# NAMPT – Nicotinamide phosphoribosyltransferase, Bos taurus

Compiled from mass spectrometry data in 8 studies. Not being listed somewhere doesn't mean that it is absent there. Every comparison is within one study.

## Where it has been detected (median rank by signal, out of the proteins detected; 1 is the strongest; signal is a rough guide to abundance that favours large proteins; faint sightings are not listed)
• testis — #1900 of 4400 (1 study)
• anterior pituitary — #1800 of 3800 (1 study)
• MDBK cells (Bos taurus with Caprine alphaherpesvirus 1) — #1700 of 3100 (1 study)
• kidney — #2200 of 5200 (1 study)
• MDBK cells — #1900 of 3100 (1 study)
• arcuate nucleus — #2400 of 4300 (1 study)
• granulosa cells — #2900 of 4100 (1 study)
• myoblasts — #3300 of 4800 (1 study)

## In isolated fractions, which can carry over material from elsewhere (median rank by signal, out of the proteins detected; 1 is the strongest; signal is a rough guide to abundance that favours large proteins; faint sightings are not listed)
• lens cortex, insoluble fraction — #150 of 1200 (1 study)

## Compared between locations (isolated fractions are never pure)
• insoluble fraction of lens cortex fiber cells from bovine lenses; outer cortex region 1 vs outer cortex region 2: 1.7x lower (n=4)